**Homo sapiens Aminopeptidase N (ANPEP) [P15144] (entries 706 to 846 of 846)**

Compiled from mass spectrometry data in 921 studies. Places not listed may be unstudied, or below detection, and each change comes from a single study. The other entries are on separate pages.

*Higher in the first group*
  TGF-β1 (10 days) vs untreated [human MCF10A cells]: 2.1-fold (n=2)
  day 59 duct-like organoids vs day 13 pancreatic progenitors [pancreatic cells differentiated in vitro from human embryonic stem cell line HUES8]: 8.5-fold (n=3)
  500 nM brequinar (24 h) vs DMSO [human PaTu-8988T pancreatic cancer cells]: 1.3-fold (n=3)
  5 uM brequinar (24 h) vs DMSO [human PaTu-8988T pancreatic cancer cells]: 1.5-fold (n=3)
  PC3 prostate cancer cells vs benign RWPE-1 cells, both in MEM [human PC3 prostate cancer cells vs human RWPE-1 benign prostate epithelial cells]: 18-fold (n=3)
  palbociclib alone (enlarged) vs palbociclib plus Torin1 for 6 days [human RPE1 cells arrested in G1 with palbociclib]: 1.5-fold (n=3)
  CTCF degradation by IAA (48 h) vs untreated [human SEM B-cell acute lymphoblastic leukemia cells carrying an auxin-inducible degron on CTCF]: 1.6-fold (n=3)
  10 µM TBBPA vs DMSO (8 days) [in vitro differentiated human SGBS adipocytes]: 2.3-fold (n=4)
  retinoic acid in 10% FBS for 6 days vs undifferentiated [human SH-SY5Y neuroblastoma cells]: 4.9-fold (n=3)
  retinoic acid then retinoic acid plus TPA in 10% FBS for 6 days vs undifferentiated [human SH-SY5Y neuroblastoma cells]: 6-fold (n=3)
  retinoic acid in 3% FBS for 6 days vs undifferentiated [human SH-SY5Y neuroblastoma cells]: 3.5-fold (n=3)
  retinoic acid then retinoic acid plus TPA in 3% FBS for 6 days vs undifferentiated [human SH-SY5Y neuroblastoma cells]: 4.1-fold (n=3)
  500 nM decitabine vs untreated [human SKOV3-IP1 ovarian cancer cells]: 4.7-fold (n=3)
  MZ1-resistant vs parental [human SUM159 breast cancer cells]: 1.7-fold (n=4)
  GPX1 shRNA knockdown vs non-targeting control shRNA [human T-5H-FC#1 myxoid liposarcoma model cells transduced with lentiviral shRNA, grown as adherent monolayer cultures]: 2.7-fold (n=3)
  PMA (24 h) vs untreated, in CAPN2 knockout cells [human CAPN2-knockout THP-1 cells]: 2.2-fold (n=4)
  TNF plus cycloheximide (4 h) vs before treatment [culture supernatant of human THP-1 cells]: 8.6-fold (n=4)
  TNF plus cycloheximide (24 h) vs before treatment [culture supernatant of human THP-1 cells]: 11-fold (n=4)
  PMA-differentiated M0 macrophages vs undifferentiated THP-1 monocytes [PMA-differentiated human THP-1 macrophages vs human THP-1 cells]: 3.5-fold (n=3)
  laminar shear stress vs static [human umbilical vein endothelial cells (HUVEC) cultured under flow or static conditions]: 2.3-fold (n=4)
  oscillatory shear stress vs static [human umbilical vein endothelial cells (HUVEC) cultured under flow or static conditions]: 1.5-fold (n=4)
  reconditioning with whole blood vs decellularized [tissue-engineered human veins]: 2.5-fold (n=15)
  severe obesity vs non-obese controls [visceral abdominal adipose tissue of adults]: 1.8-fold (n=16)
  aging vs control [human WI-38 fibroblast cells]: 2.5-fold
  miR-141 overexpression vs scrambled control [human WPMY-1 prostate stromal cells]: 4.2-fold (n=3)

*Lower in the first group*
  thalidomide-degrader-resistant vs parental [human A1847 ovarian cancer cells]: 1.6-fold (n=4)
  adrenocortical tumour vs normal adrenal tissue [adrenal gland tissue from children]: 3.3-fold (n=32)
  about 31-33 weeks vs about 20 weeks of gestation [albumin-depleted amniotic fluid from pregnant women]: 3.1-fold (n=7)
  term vs second trimester gestation [extracellular vesicles isolated from human amniotic fluid]: 28-fold (n=6)
  Crohn's disease affected area vs control [ascending colon biopsies from pediatric patients]: 3.5-fold (n=32)
  ulcerative colitis affected area vs control [ascending colon biopsies from pediatric patients]: 3.2-fold (n=30)
  SARS-CoV-2 infection vs mock [primary human brain astrocytes cultured from healthy cortical tissue]: 1.6-fold (n=3)
  HIV-1 and SARS-CoV-2 co-infection vs mock [primary human brain astrocytes cultured from healthy cortical tissue]: 1.6-fold (n=3)
  3 months after liposomal amphotericin B treatment vs active disease before treatment [plasma-derived extracellular vesicles from patients with visceral leishmaniasis]: 3.3-fold (n=3, technical repeats)
  triple-negative breast tumor vs matched adjacent non-tumor tissue [surgically resected breast tissue from patients with triple-negative breast cancer]: 2.1-fold (n=9)
  3D culture vs 2D culture [human C3A hepatocellular carcinoma cells]: 2.7-fold (n=3)
  alpha variant SARS-CoV-2 (3 days) vs not infected [human Calu-3 lung adenocarcinoma cells]: 1.4-fold (n=3)
  ancestral SARS-CoV-2 (7 days) vs UV-inactivated ancestral virus [human Calu-3 lung adenocarcinoma cells]: 1.7-fold (n=3)
  ancestral SARS-CoV-2 (7 days) vs not infected [human Calu-3 lung adenocarcinoma cells]: 1.6-fold (n=3)
  alpha variant SARS-CoV-2 (7 days) vs not infected [human Calu-3 lung adenocarcinoma cells]: 2-fold (n=3)
  IFNα2a vs untreated [cell surface-enriched proteins from primary human CD14+ monocytes cultured overnight]: 1.5-fold (n=5)
  colorectal cancer tumor vs adjacent normal tissue [colon tissue from colorectal cancer patients]: 2.1-fold (n=45)
  differentiated cells vs stem cells [differentiated epithelial cells of human colon organoids grown in vitro vs stem cells of human colon organoids grown in vitro]: 2.8-fold (n=3)
  wild-type anastellin (30 µM, 24 h) vs untreated [conditioned basal media from primary human coronary artery smooth muscle cells]: 1.7-fold (n=3)
  L37AY40A mutant anastellin (30 µM, 24 h) vs untreated [conditioned basal media from primary human coronary artery smooth muscle cells]: 1.7-fold (n=3)
  p62 knockdown vs control shRNA [cultured human cancer cells carrying mutant p53 R273H]: 2.2-fold (n=2)
  p53 and p62 double knockdown vs control shRNA [cultured human cancer cells carrying mutant p53 R273H]: 2-fold (n=2)
  neoplastic parenchyma vs histologically healthy acinar parenchyma [microdissected parenchymal regions of pancreas from pancreatic ductal adenocarcinoma patients]: 4.3-fold (n=9)
  PNPLA3-I148M vs wild-type PNPLA3, both treated with oleic acid for 16 h [human Hep3B hepatoma cells with endogenous PNPLA3 (HiBiT-tagged)]: 1.4-fold (n=8)
  HNF4A DNA-binding domain deletion vs wild type, at day 9 [hepatic progenitor cells (day 9 of differentiation) derived from human embryonic stem cells]: quantified only in Day 9 WT (n=4)
  HNF4A SUMO consensus motif mutant (K365R, D367A) vs wild type, at day 9 [hepatic progenitor cells (day 9 of differentiation) derived from human embryonic stem cells]: 2.9-fold (n=4)
  HNF4A DNA-binding domain deletion vs wild type, at day 16 [immature hepatocytes (day 16 of differentiation) derived from human embryonic stem cells]: 250-fold (n=4)
  CD44 siRNA knockdown vs control [human Hs578T breast cancer cells]: 1.3-fold (n=3)
  day 6 vs day 0 of neuronal differentiation [H9 human embryonic stem cells differentiating into induced neurons by NGN2 induction]: 1.5-fold (n=2)
  day 8 vs day 0 of neuronal differentiation [H9 human embryonic stem cells differentiating into induced neurons by NGN2 induction]: 2.2-fold (n=2)
  day 10 vs day 0 of neuronal differentiation [H9 human embryonic stem cells differentiating into induced neurons by NGN2 induction]: 2.6-fold (n=2)
  day 12 vs day 0 of neuronal differentiation [H9 human embryonic stem cells differentiating into induced neurons by NGN2 induction]: 2.9-fold (n=2)
  iPSC 201B7 vs parental dermal fibroblasts [human induced pluripotent stem cells 201B7 vs human dermal fibroblasts HDF1388 in culture]: 340-fold (n=3)
  ischemia-reperfusion stage 2 vs normal tissue [human intestine tissue]: 2.9-fold (n=3)
  CDS2 knockout vs control sgRNA [human K562 leukemia cells]: 1.7-fold (n=4)
  imatinib-resistant ImR vs parental K562, both drug-free [human K562 chronic myeloid leukemia cells and their imatinib-resistant derivative ImR]: 2.5-fold (n=4)
  diabetic kidney disease vs non-diseased kidney [formalin-fixed paraffin-embedded kidney explant tissue from humans]: 1.7-fold (n=5)
  differentiation day 3 (72 h) vs proliferating myoblasts (day -1) [immortalized human KM155C25 skeletal muscle satellite cells]: 1.4-fold (n=3)
  differentiation day 4 (96 h) vs proliferating myoblasts (day -1) [immortalized human KM155C25 skeletal muscle satellite cells]: 1.6-fold (n=3)
  lymphocyte-rich hepatocellular carcinoma vs adjacent normal tissue [formalin-fixed paraffin-embedded liver tissue from patients with hepatocellular carcinoma]: 1.7-fold (n=13)
  MALAT1 knockdown vs negative control [human LM3 hepatocellular carcinoma cells]: quantified only in control (n=3)
  transformed M1B26 cells vs MCF10A cells [FACS-sorted green-labelled human M1B26 cells (transformed MCF10A derivative) vs FACS-sorted red-labelled human MCF10A breast epithelial cells]: 1.7-fold (n=5)
  MDA-MB-231 triple-negative breast cancer cells vs non-tumorigenic MCF-10A cells [human MDA-MB-231 breast cancer cells vs human MCF-10A breast epithelial cells]: 270-fold (n=9)
  M1 polarization (LPS + IFN-gamma) vs M2 polarization (IL-4 + IL-13) [in vitro polarized macrophages derived from blood monocytes of healthy donors]: 1.8-fold (n=3)
  baicalein vs control, both stimulated with TGF-β1 [human MRC-5 lung fibroblast cells]: 2.2-fold (n=3)
  CAF-induced MDSC vs immature dendritic cells [monocyte-derived myeloid cells from healthy human blood donors]: 7.5-fold (n=3)
  IGF1 supplementation vs none, day 3 of differentiation [primary human myotubes differentiated in culture from skeletal muscle myoblasts in serum-free medium]: 2.2-fold (n=4)
  IGF1 supplementation vs none, day 5 of differentiation [primary human myotubes differentiated in culture from skeletal muscle myoblasts in serum-free medium]: 2.7-fold (n=4)
  IGF1 supplementation vs none, day 7 of differentiation [primary human myotubes differentiated in culture from skeletal muscle myoblasts in serum-free medium]: 2.5-fold (n=4)
  IGF1 supplementation vs none, day 8 of differentiation [primary human myotubes differentiated in culture from skeletal muscle myoblasts in serum-free medium]: 2.7-fold (n=4); this study has 3 more such comparisons
  PAR2 agonist AC 264613 (100 µM, 3 h) vs untreated [neutrophil extracellular traps released by human blood neutrophils]: 6.4-fold (n=3)
  acinar cell carcinoma vs normal [formalin-fixed paraffin-embedded pancreas tissue from people]: 3-fold (n=9)
  pancreatoblastoma vs normal [formalin-fixed paraffin-embedded pancreas tissue from people]: 4-fold (n=9)
  pancreatic ductal adenocarcinoma vs normal [formalin-fixed paraffin-embedded pancreas tissue from people]: 6.9-fold (n=9)
  long-term zinc treatment vs untreated [human PC-3 prostate cancer cells]: 5.7-fold (n=3)
  day 3 vs day 0 of neuronal induction, 2D culture [human ReNcell neural stem cells differentiated into neurons]: 1.5-fold (n=2)
  day 8 vs day 0 of neuronal induction, 2D culture [human ReNcell neural stem cells differentiated into neurons]: 2.7-fold (n=2)
  day 18 vs day 0 of neuronal induction, 2D culture [human ReNcell neural stem cells differentiated into neurons]: 4-fold (n=2)
  day 3 vs day 0 of neuronal induction, 3D culture [human ReNcell neural stem cells differentiated into neurons]: 1.6-fold (n=2)
  FLCN knockout vs FLCN wild-type [human RPTEC/TERT1 renal proximal tubular epithelial cells]: 3.5-fold (n=3)
  rosiglitazone vs DMSO (8 days) [in vitro differentiated human SGBS adipocytes]: 1.6-fold (n=3)
  leiomyosarcoma vs undifferentiated pleomorphic sarcoma [formalin-fixed paraffin-embedded soft tissue sarcoma tumours from patients]: 1.9-fold (n=10)
  periprosthetic joint infection vs non-infectious arthroplasty failure [sonicate fluid from arthroplasty components removed at revision surgery from people]: 2.3-fold (n=24)
  postoperative leakage vs no leakage, day 3 after surgery [postoperative abdominal drain fluid from patients after pancreatic surgery]: 1.6-fold (n=14)
  2% DMSO vs N2B27 medium without DMSO [human naive pluripotent stem cells differentiated in 2D culture toward trophectoderm]: 4.3-fold
  CKD stage 5 vs healthy controls [urine of adult people]: 3.1-fold (n=6)
  CKD stage 5 vs CKD stage 1 [urine of adult people]: 3.4-fold (n=9)

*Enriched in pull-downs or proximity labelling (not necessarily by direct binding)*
  extracellular vesicles vs conditioned medium [extracellular vesicles from primary human adipose-derived stem/stromal cells cultured in serum-free medium vs conditioned medium of primary human adipose-derived stem/stromal cells cultured in serum-free medium]: 6.7-fold (n=3)
  biotin-labelled surface pull-down vs no-biotin control [surface-biotinylated proteins from immortalized human astrocyte cell line]: quantified only in Astro biotin (n=3)
  anti-PD-L1 proximity biotinylation pull-down vs IgG1 isotype control [streptavidin pull-downs of surface proximity-biotinylated proteins from human BLM melanoma cells]: 10-fold (n=3)
  extracellular vesicles vs conditioned medium [extracellular vesicles from primary human dermal fibroblasts cultured in serum-free medium vs conditioned medium of primary human dermal fibroblasts cultured in serum-free medium]: 12-fold (n=3)
  galectin-9 IP vs isotype IgG IP [anti-galectin-9 immunoprecipitates from human monocyte-derived dendritic cells vs anti-IgG isotype control immunoprecipitates from human monocyte-derived dendritic cells]: 190-fold (n=3)
  MSLN immunoprecipitation in wild-type vs MSLN knockout cells [anti-mesothelin immunoprecipitates from human NOMO-1 acute myeloid leukemia cells]: 4.7-fold (n=5)
  StcE E447D pull-down vs unenriched lysate [StcE E447D mucin pull-downs from human OVCAR-3 ovarian cancer cell lysate vs human OVCAR-3 ovarian cancer cell lysate]: 85-fold (n=3)
  high-surface GFP-PODXL pull-down vs GFP alone [GFP-Trap pull-downs from human PC3 prostate cancer cells sorted by surface PODXL]: 3.4-fold (n=3)
  3D spheres enriched for cancer stem cells vs adherent 2D culture [primary high-grade serous ovarian cancer cells derived from patient ascites and cultured ex vivo]: 2.1-fold (n=10)
  HILPDA-TurboID pull-down vs NES-TurboID pull-down [streptavidin pull-downs from human RCC4 clear cell renal carcinoma cells expressing TurboID fusions]: quantified only in HILPDA bait (n=2)
  HA-tagged wild-type ClC-5 pull-down vs control pull-down [anti-HA pull-downs from human renal proximal tubule epithelial cells with CLCN5 deleted]: 2.4-fold (n=3)

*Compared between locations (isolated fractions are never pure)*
  embryonal carcinoma cells vs foreskin fibroblasts [Homo sapiens]: 4-fold lower (n=3)
  adipocyte-fraction EVs vs stromal vascular fraction EVs [Homo sapiens extracellular vesicles]: 2.7-fold lower (n=11)
  primary adipocytes vs stromal vascular fraction [Homo sapiens]: 29-fold lower (n=7)
  amniotic mesenchymal stem cell medium vs amniotic epithelial cell medium [Homo sapiens culture medium]: quantified only in hAMSC medium (n=3)
  EV-rich SEC fraction vs bulk protein SEC fraction [Homo sapiens ascites]: 50-fold higher (n=12)
  immune-enriched vs tumor-enriched cellular neighborhood [archival FFPE triple-negative breast cancer tissue, laser-microdissected cellular neighborhoods]: 3.7-fold higher (n=4)
  P1 subpopulation vs unfractionated bulk sEVs [Homo sapiens cardiac progenitor cells extracellular vesicles]: 2.6-fold higher (n=4)
  P1 vs P2 subpopulation [small extracellular vesicles from human cardiac progenitor cell cultures, SEC-separated]: 2-fold higher (n=4)
  P3 vs P2 subpopulation [small extracellular vesicles from human cardiac progenitor cell cultures, SEC-separated]: 1.9-fold lower (n=4)
  isolated cerebral vessels vs bulk cortical tissue [cortical brain tissue of healthy adult humans]: 60-fold higher (n=4)
  cultured fibroblasts vs cultured keratinocytes [Homo sapiens]: 11-fold higher (n=5)
  embryonic stem cells vs foreskin fibroblasts [Homo sapiens]: quantified only in Fibroblasts (n=3)
  fibroblasts vs embryonic stem cells [Homo sapiens]: 13-fold higher (n=3)
  fibroblasts vs iPSCs [Homo sapiens]: 15-fold higher (n=3)
  foreskin fibroblasts vs H9 embryonic stem cells [Homo sapiens]: 8.4-fold higher (n=3)
  foreskin fibroblasts vs HS980 embryonic stem cells [Homo sapiens]: 8.5-fold higher (n=3)
  nuclear vs cytoplasmic fraction, mock-infected [Homo sapiens foreskin fibroblasts]: 24-fold higher (n=3)
  plasma membrane vs crude membrane in HBMEC/ciB cells [Homo sapiens HBMEC/ciB cells]: 1.6-fold higher (n=3)
  HBMEC/ciB vs hCMEC/D3 plasma membrane [Homo sapiens plasma membrane]: 2.2-fold lower (n=3)
  plasma membrane vs crude membrane in hCMEC/D3 cells [Homo sapiens hCMEC/D3 cells]: 1.8-fold higher (n=3)
  immortalized HCMEC/D3 cells vs primary HBMVEC [Homo sapiens]: 2.1-fold lower (n=3)
  hepatic stellate cells vs hepatocytes [Homo sapiens]: 2.2-fold lower (n=3)
  HepG2 cells vs PH5CH hepatocytes [Homo sapiens]: 35-fold higher (n=3)
  Huh-7 Lunet hepatoma cells vs HEK293 cells [Homo sapiens]: quantified only in Huh-7 Lunet (n=4)
  HUVECs vs iPSCs [Homo sapiens]: 250-fold higher (n=3)
  KURAMOCHI vs CAOV3 cells [Homo sapiens]: quantified only in CAOV3 (n=6)
  low-density vs normal-density neutrophils, both from G-CSF-treated donors [Homo sapiens]: 7-fold lower (n=6)
  low-density vs normal-density neutrophils, both after surgery [Homo sapiens]: 9.1-fold lower (n=4)
  extracellular vesicle fraction vs soluble factor fraction [serum-free conditioned medium of human MRC5 lung fibroblasts]: 10-fold higher (n=5)
  ductal organoids vs exocrine tissue [Homo sapiens]: 2.9-fold lower (n=2)
  islets vs exocrine tissue, non-pregnant [Homo sapiens]: 4.6-fold lower (n=6)
  RS4;11 B-ALL cells vs EBV B lymphoblastoid cells [Homo sapiens cell surface]: 21-fold higher (n=3)
  skull vs pelvis [Homo sapiens]: 1.6-fold higher (n=15)
  spinal cord vs cerebral cortex [formalin-fixed paraffin-embedded mid-gestation human fetal brain tissue (14-16 gestational weeks)]: 2-fold higher (n=6)
  fibroblast-like synoviocytes vs mesenchymal stromal cells [Homo sapiens]: 2-fold higher (n=5)
  extracellular vesicles vs whole cell lysate [Homo sapiens trophectoderm stem cells]: 67-fold higher (n=6)
  visceral vs subcutaneous adipose tissue [Homo sapiens]: 1.6-fold lower (n=32)
  whole adipose tissue vs stromal vascular fraction [Homo sapiens]: 2.5-fold lower (n=7)